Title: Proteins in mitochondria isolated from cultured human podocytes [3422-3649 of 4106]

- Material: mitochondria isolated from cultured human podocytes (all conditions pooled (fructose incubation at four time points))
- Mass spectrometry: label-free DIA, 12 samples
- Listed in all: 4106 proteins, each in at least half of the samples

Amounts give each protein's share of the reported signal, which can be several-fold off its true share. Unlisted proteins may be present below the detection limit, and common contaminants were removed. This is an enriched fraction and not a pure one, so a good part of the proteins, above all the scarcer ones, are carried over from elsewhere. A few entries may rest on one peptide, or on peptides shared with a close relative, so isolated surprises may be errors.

Rank	Gene	Name	Amount (ppm)	Annotated in
3422	KHDRBS3	KH domain-containing, RNA-binding, signal transduction-associated protein 3	16	nucleus
3423	IGF2BP1	Insulin-like growth factor 2 mRNA-binding protein 1	16	nucleus and cytoplasm
3424	TLK2	Serine/threonine-protein kinase tousled-like 2	16	nucleus and nucleoplasm
3425	LGMN	Legumain	16	lysosome
3426	TTC7B	Tetratricopeptide repeat protein 7B	16	cytoplasm and cytosol
3427	RPL36AL	Ribosomal protein eL42-like	16	cytoplasm
3428	EVA1B	Protein eva-1 homolog B	16	membrane
3429	FUCA2	Plasma alpha-L-fucosidase	16	secreted
3430	ATN1	Atrophin-1	16	nucleus and cytoplasm
3431	SELENOO	Protein adenylyltransferase SelO, mitochondrial	16	mitochondrion
3432	THBS3	Thrombospondin-3	16	
3433	RELA	Transcription factor p65	16	nucleus and cytoplasm
3434	GLO1	Lactoylglutathione lyase	16	
3435	HPS6	BLOC-2 complex member HPS6	16	microsome membrane and cytoplasm
3436	GNPTAB	N-acetylglucosamine-1-phosphotransferase subunits alpha/beta	16	Golgi
3437	CACYBP	Calcyclin-binding protein	16	nucleus and cytoplasm
3438	ZDHHC7	Palmitoyltransferase ZDHHC7	16	Golgi
3439	NCBP2	Nuclear cap-binding protein subunit 2	16	nucleus and cytoplasm
3440	RAB11FIP5	Rab11 family-interacting protein 5	16	cytoplasm and recycling endosome membrane
3441	MARK2	Serine/threonine-protein kinase MARK2	16	cell membrane and cytoplasm
3442	RICTOR	Rapamycin-insensitive companion of mTOR	16	cell membrane and endoplasmic reticulum
3443	PNO1	RNA-binding protein PNO1	16	nucleus and nucleolus
3444	VRK3	Serine/threonine-protein kinase VRK3	16	nucleus and cytoplasm
3445	GLB1	Beta-galactosidase	16	lysosome and cytoplasm
3446	ATP7A	Copper-transporting ATPase 1	16	Golgi and cell membrane
3447	ERCC3	General transcription and DNA repair factor IIH helicase/translocase subunit XPB	16	nucleus
3448	ABCG2	Broad substrate specificity ATP-binding cassette transporter ABCG2	16	cell membrane and apical cell membrane
3449	HPSE	Heparanase	16	lysosome and secreted
3450	MT-CO3	Cytochrome c oxidase subunit 3	16	mitochondrion
3451	SUZ12	Polycomb protein SUZ12	16	nucleus
3452	WDR48	WD repeat-containing protein 48	16	nucleus and cytoplasm
3453	MASTL	Serine/threonine-protein kinase greatwall	16	cytoplasm and cytoskeleton
3454	SYNPO	Synaptopodin	16	cytoplasm and cytoskeleton
3455	WDR43	WD repeat-containing protein 43	16	nucleus and nucleolus
3456	ASAH1	Acid ceramidase	16	lysosome and secreted
3457	ZDHHC3	Palmitoyltransferase ZDHHC3	16	Golgi
3458	WASF2	Actin-binding protein WASF2	16	cytoplasm and cytoskeleton
3459	BAZ1A	Bromodomain adjacent to zinc finger domain protein 1A	16	nucleus
3460	LIAS	Lipoyl synthase, mitochondrial	16	mitochondrion
3461	SAP130	Histone deacetylase complex subunit SAP130	16	nucleus
3462	GNB4	Guanine nucleotide-binding protein subunit beta-4	16	
3463	TXNIP	Thioredoxin-interacting protein	15	cytoplasm and nucleus
3464	NGDN	Neuroguidin	15	nucleus and nucleolus
3465	PCNP	PEST proteolytic signal-containing nuclear protein	15	nucleus
3466	POGZ	Pogo transposable element with ZNF domain	15	nucleus and chromosome
3467	LRP8	Low-density lipoprotein receptor-related protein 8	15	cell membrane and secreted
3468	SLC7A14	Solute carrier family 7 member 14	15	lysosome
3469	CROT	Peroxisomal carnitine O-octanoyltransferase	15	peroxisome
3470	WDR46	WD repeat-containing protein 46	15	nucleus and nucleolus
3471	PSMC6	26S proteasome regulatory subunit 10B	15	cytoplasm and nucleus
3472	AHCYL2	Adenosylhomocysteinase 3	15	cytoplasm and microsome
3473	ANKRD46	Ankyrin repeat domain-containing protein 46	15	membrane
3474	VASP	Vasodilator-stimulated phosphoprotein	15	cytoplasm and cytoskeleton
3475	PHC2	Polyhomeotic-like protein 2	15	nucleus
3476	MED16	Mediator of RNA polymerase II transcription subunit 16	15	nucleus
3477	DSN1	Kinetochore-associated protein DSN1 homolog	15	nucleus and chromosome
3478	MARS1	Methionine--tRNA ligase, cytoplasmic	15	cytoplasm and cytosol
3479	PDE10A	cAMP and cAMP-inhibited cGMP 3',5'-cyclic phosphodiesterase 10A	15	cytoplasm and cytosol
3480	ADCK1	AarF domain-containing protein kinase 1	15	mitochondrion
3481	RNGTT	mRNA-capping enzyme	15	nucleus
3482	PHF3	PHD finger protein 3	15	
3483	SNX13	Sorting nexin-13	15	early endosome membrane
3484	TGFBR1	TGF-beta receptor type-1	15	cell membrane and cell junction
3485	CDH10	Cadherin-10	15	cell membrane
3486	WDR74	WD repeat-containing protein 74	15	nucleus and nucleolus
3487	CUX2/CUX1	Homeobox protein cut-like 2	15	nucleus
3488	DUSP23	Dual specificity protein phosphatase 23	15	cytoplasm and cytosol
3489	PGD	6-phosphogluconate dehydrogenase, decarboxylating	15	cytoplasm
3490	TOX4	TOX high mobility group box family member 4	15	nucleus and chromosome
3491	ATPSCKMT	ATP synthase subunit C lysine N-methyltransferase	15	mitochondrion
3492	AURKA	Aurora kinase A	15	cytoplasm and cytoskeleton
3493	MNAT1	CDK-activating kinase assembly factor MAT1	15	nucleus
3494	AKAP5	A-kinase anchor protein 5	15	postsynaptic recycling endosome membrane and cell projection
3495	TOP1MT	DNA topoisomerase I, mitochondrial	15	mitochondrion
3496	NELFCD	Negative elongation factor C/D	15	nucleus
3497	ARF3/ARF1	ADP-ribosylation factor 3	15	Golgi and cytoplasm
3498	CD320	CD320 antigen	15	cell membrane
3499	KMT2A	Histone-lysine N-methyltransferase 2A	15	nucleus
3500	NINJ1	Ninjurin-1	15	cell membrane and synaptic cell membrane
3501	FLII	Protein flightless-1 homolog	15	nucleus and cytoplasm
3502	UTP4	U3 small nucleolar RNA-associated protein 4 homolog	15	nucleus and nucleolus
3503	SMC6	Structural maintenance of chromosomes protein 6	15	nucleus and chromosome
3504	SLC6A6	Sodium- and chloride-dependent taurine transporter	15	cell membrane
3505	CEP55	Centrosomal protein of 55 kDa	15	cytoplasm and cytoskeleton
3506	GBE1	1,4-alpha-glucan-branching enzyme	15	
3507	BRD8	Bromodomain-containing protein 8	15	nucleus
3508	TNFRSF10A	Tumor necrosis factor receptor superfamily member 10A	15	cell membrane and membrane raft
3509	SLC39A7	Zinc transporter SLC39A7	15	endoplasmic reticulum and Golgi
3510	SNX9	Sorting nexin-9	15	cytoplasmic vesicle membrane and cell membrane
3511	ATP6V0A4	V-type proton ATPase 116 kDa subunit a 4	15	apical cell membrane and basolateral cell membrane
3512	IMMP1L	Mitochondrial inner membrane protease subunit 1	15	mitochondrion
3513	STIP1	Stress-induced-phosphoprotein 1	15	cytoplasm and nucleus
3514	DGAT1	Diacylglycerol O-acyltransferase 1	15	endoplasmic reticulum
3515	SIRT5	NAD-dependent protein deacylase sirtuin-5, mitochondrial	15	mitochondrion and cytoplasm
3516	GPX4	Phospholipid hydroperoxide glutathione peroxidase GPX4	15	mitochondrion and cytoplasm
3517	FUNDC1	FUN14 domain-containing protein 1	15	mitochondrion
3518	MED17	Mediator of RNA polymerase II transcription subunit 17	15	nucleus
3519	CLIC4	Chloride intracellular channel protein 4	15	cytoplasm and cytoskeleton
3520	EXOSC2	Exosome complex component RRP4	15	cytoplasm and nucleus
3521	PIP4P1	Type 1 phosphatidylinositol 4,5-bisphosphate 4-phosphatase	15	late endosome membrane and lysosome
3522	TFIP11	Tuftelin-interacting protein 11	15	cytoplasm and nucleus
3523	IL10RB	Interleukin-10 receptor subunit beta	15	membrane
3524	TBC1D10A	TBC1 domain family member 10A	15	cell projection and microvillus
3525	NAGLU	Alpha-N-acetylglucosaminidase	15	lysosome
3526	PRRC2C	Protein PRRC2C	15	cytoplasm and stress granule
3527	XAB2	Pre-mRNA-splicing factor SYF1	15	nucleus
3528	KNOP1	Lysine-rich nucleolar protein 1	15	nucleus and nucleolus
3529	PSD3	PH and SEC7 domain-containing protein 3	15	cell membrane and cell projection
3530	CHD8	Chromodomain-helicase-DNA-binding protein 8	15	nucleus
3531	AP3D1	AP-3 complex subunit delta-1	15	cytoplasm and Golgi
3532	WDR5	WD repeat-containing protein 5	15	nucleus
3533	RINT1	RAD50-interacting protein 1	15	cytoplasm and endoplasmic reticulum
3534	MED22	Mediator of RNA polymerase II transcription subunit 22	15	nucleus
3535	COL5A1	Collagen alpha-1(V) chain	14	secreted and extracellular space
3536	C2orf69	Mitochondrial protein C2orf69	14	mitochondrion
3537	CDCA5	Sororin	14	nucleus and chromosome
3538	PRKD3/PRKD2	Serine/threonine-protein kinase D3	14	cytoplasm and membrane
3539	NSUN3	tRNA (cytosine(34)-C(5))-methyltransferase, mitochondrial	14	mitochondrion
3540	INTS1	Integrator complex subunit 1	14	nucleus
3541	YRDC	Threonylcarbamoyl-AMP synthase	14	cytoplasm and mitochondrion
3542	RSL24D1	Probable ribosome biogenesis protein RLP24	14	nucleus and nucleolus
3543	RUFY3/RUFY2/RUFY1	Protein RUFY3	14	cytoplasm and endomembrane system
3544	EIF3B	Eukaryotic translation initiation factor 3 subunit B	14	cytoplasm and stress granule
3545	RUNX1	Runt-related transcription factor 1	14	nucleus
3546	SGCD	Delta-sarcoglycan	14	cell membrane and sarcolemma
3547	CEP131	Centrosomal protein of 131 kDa	14	cytoplasm and cytoskeleton
3548	CEP152	Centrosomal protein of 152 kDa	14	cytoplasm and cytoskeleton
3549	TRIM4	E3 ubiquitin-protein ligase TRIM4	14	cytoplasm
3550	NDRG1	Protein NDRG1	14	cytoplasm and cytosol
3551	TMEM40	Transmembrane protein 40	14	membrane
3552	MED25	Mediator of RNA polymerase II transcription subunit 25	14	nucleus
3553	OAS3	2'-5'-oligoadenylate synthase 3	14	cytoplasm and nucleus
3554	BCKDHB	2-oxoisovalerate dehydrogenase subunit beta, mitochondrial	14	mitochondrion
3555	PDXDC1/PDXDC2P	Pyridoxal-dependent decarboxylase domain-containing protein 1	14	
3556	FMNL1	Formin-like protein 1	14	cytoplasm and cell membrane
3557	NUP85	Nuclear pore complex protein Nup85	14	nucleus and nuclear pore complex
3558	ARHGAP29	Rho GTPase-activating protein 29	14	
3559	DHX37	Probable ATP-dependent RNA helicase DHX37	14	nucleus and nucleolus
3560	OXSR1	Serine/threonine-protein kinase OSR1	14	cytoplasm
3561	ATRX	Transcriptional regulator ATRX	14	nucleus and chromosome
3562	NACC1	Nucleus accumbens-associated protein 1	14	nucleus and cytoplasm
3563	DYNLT1	Dynein light chain Tctex-type 1	14	Golgi and cytoplasm
3564	NCAPD2	Condensin complex subunit 1	14	nucleus and cytoplasm
3565	FTL	Ferritin light chain	14	cytoplasmic vesicle and autophagosome
3566	ALDH1L2	Mitochondrial 10-formyltetrahydrofolate dehydrogenase	14	mitochondrion
3567	MICU3	Calcium uptake protein 3, mitochondrial	14	mitochondrion
3568	CDC42SE2	CDC42 small effector protein 2	14	cytoplasm and cytoskeleton
3569	ZHX2	Zinc fingers and homeoboxes protein 2	14	nucleus
3570	ATP11C	Phospholipid-transporting ATPase IG	14	cell membrane and endoplasmic reticulum
3571	LHFPL2	LHFPL tetraspan subfamily member 2 protein	14	membrane
3572	CLSTN2	Calsyntenin-2	14	postsynaptic cell membrane and endoplasmic reticulum
3573	TARS1	Threonine--tRNA ligase 1, cytoplasmic	14	cytoplasm
3574	C6orf47	Uncharacterized protein C6orf47	14	
3575	GPATCH8	G patch domain-containing protein 8	14	
3576	CHMP2A	Charged multivesicular body protein 2a	14	late endosome membrane and nucleus
3577	GRK6	G protein-coupled receptor kinase 6	14	membrane
3578	IFI16	Gamma-interferon-inducible protein 16	14	nucleus and cytoplasm
3579	ABCF3	ATP-binding cassette sub-family F member 3	14	
3580	PHLDB1	Pleckstrin homology-like domain family B member 1	14	
3581	CD2BP2	CD2 antigen cytoplasmic tail-binding protein 2	14	cytoplasm and nucleus
3582	NFKB1	Nuclear factor NF-kappa-B p105 subunit	14	cytoplasm and nucleus
3583	RBM33	RNA-binding protein 33	14	nucleus and cytoplasm
3584	KDM2A	Lysine-specific demethylase 2A	14	nucleus and nucleoplasm
3585	TAFAZZIN	Tafazzin	14	mitochondrion and cytoplasm
3586	PREPL	Prolyl endopeptidase-like	14	cytoplasm and cytosol
3587	TRMT112	Multifunctional methyltransferase subunit TRM112-like protein	14	nucleus and nucleoplasm
3588	DENND4C	DENN domain-containing protein 4C	14	cytoplasmic vesicle membrane and cell membrane
3589	NOSIP	Nitric oxide synthase-interacting protein	14	cytoplasm and nucleus
3590	MARK3	MAP/microtubule affinity-regulating kinase 3	14	cell membrane and cell projection
3591	FOSL2	Fos-related antigen 2	14	nucleus
3592	TBC1D15	TBC1 domain family member 15	13	cytoplasm
3593	EIF5	Eukaryotic translation initiation factor 5	13	cytoplasm
3594	BOLA3	BolA-like protein 3	13	mitochondrion
3595	VPS35	Vacuolar protein sorting-associated protein 35	13	cytoplasm and membrane
3596	CELSR2	Cadherin EGF LAG seven-pass G-type receptor 2	13	cell membrane
3597	NOTCH1	Neurogenic locus notch homolog protein 1	13	cell membrane and late endosome membrane
3598	ACOX2	Peroxisomal acyl-coenzyme A oxidase 2	13	peroxisome
3599	CENPU	Centromere protein U	13	cytoplasm and nucleus
3600	KIF13B	Kinesin-like protein KIF13B	13	cytoplasm and cytoskeleton
3601	TRIP12	E3 ubiquitin-protein ligase TRIP12	13	nucleus and nucleoplasm
3602	LIPT2	Octanoyl-[acyl-carrier-protein]:protein N-octanoyltransferase LIPT2, mitochondrial	13	mitochondrion
3603	NCAPD3	Condensin-2 complex subunit D3	13	nucleus
3604	DMD	Dystrophin	13	cell membrane and sarcolemma
3605	B4GALNT1	Beta-1,4 N-acetylgalactosaminyltransferase 1	13	Golgi
3606	SMPD1	Sphingomyelin phosphodiesterase	13	lysosome and lipid droplet
3607	DCAF13	DDB1- and CUL4-associated factor 13	13	nucleus and nucleolus
3608	KITLG	Kit ligand	13	cell membrane and cytoplasm
3609	TMEM186	Transmembrane protein 186	13	mitochondrion
3610	NTM	Neurotrimin	13	cell membrane
3611	LAPTM4A	Lysosomal-associated transmembrane protein 4A	13	endomembrane system
3612	MTOR	Serine/threonine-protein kinase mTOR	13	lysosome and endoplasmic reticulum
3613	MAN1A1	Mannosyl-oligosaccharide 1,2-alpha-mannosidase IA	13	Golgi
3614	SBF1	Myotubularin-related protein 5	13	cytoplasm and perinuclear region
3615	PSMD1	26S proteasome non-ATPase regulatory subunit 1	13	
3616	NOP10	H/ACA ribonucleoprotein complex subunit 3	13	nucleus and nucleolus
3617	CAP1	Adenylyl cyclase-associated protein 1	13	cell membrane
3618	FANCI	Fanconi anemia group I protein	13	nucleus and cytoplasm
3619	SLC49A4	Solute carrier family 49 member 4	13	lysosome
3620	CTNNBL1	Beta-catenin-like protein 1	13	nucleus and cytoplasm
3621	RRP7A	Ribosomal RNA-processing protein 7 homolog A	13	nucleus and nucleolus
3622	PSMB4	Proteasome subunit beta type-4	13	cytoplasm and nucleus
3623	PSMD7	26S proteasome non-ATPase regulatory subunit 7	13	
3624	LMCD1	LIM and cysteine-rich domains protein 1	13	cytoplasm and nucleus
3625	PLAAT3	Phospholipase A and acyltransferase 3	13	cell membrane and cytoplasm
3626	ANGEL2	Protein angel homolog 2	13	
3627	TAX1BP3	Tax1-binding protein 3	13	cytoplasm and nucleus
3628	CIC	Protein capicua homolog	13	nucleus
3629	SCAF8	SR-related and CTD-associated factor 8	13	nucleus
3630	ARHGDIA	Rho GDP-dissociation inhibitor 1	13	cytoplasm
3631	IL1RAP	Interleukin-1 receptor accessory protein	13	cell membrane and secreted
3632	PRRC1	Protein PRRC1	13	Golgi and cytoplasm
3633	SGPP1	Sphingosine-1-phosphate phosphatase 1	13	endoplasmic reticulum and cell membrane
3634	KRI1	Protein KRI1 homolog	13	
3635	PRPF38A	Pre-mRNA-splicing factor 38A	13	nucleus
3636	CWC25	Pre-mRNA-splicing factor CWC25 homolog	13	nucleus
3637	DYNC1I2	Cytoplasmic dynein 1 intermediate chain 2	13	cytoplasm and cytoskeleton
3638	BICC1	Protein bicaudal C homolog 1	13	cytoplasm
3639	IWS1	Protein IWS1 homolog	13	nucleus
3640	TP53I11	Tumor protein p53-inducible protein 11	13	membrane
3641	EHBP1	EH domain-binding protein 1	13	cytoplasm and membrane
3642	SFSWAP	Splicing factor, suppressor of white-apricot homolog	13	nucleus
3643	WDFY1	WD repeat and FYVE domain-containing protein 1	13	early endosome
3644	CBX8	Chromobox protein homolog 8	13	nucleus
3645	MGST3	Glutathione S-transferase 3, mitochondrial	13	mitochondrion
3646	CAPRIN1	Caprin-1	13	cytoplasm and cytoplasmic ribonucleoprotein granule
3647	MAT2A	S-adenosylmethionine synthase isoform type-2	13	
3648	KIF20A	Kinesin-like protein KIF20A	13	Golgi and cytoplasm
3649	SELENOK	Selenoprotein K	13	endoplasmic reticulum and cell membrane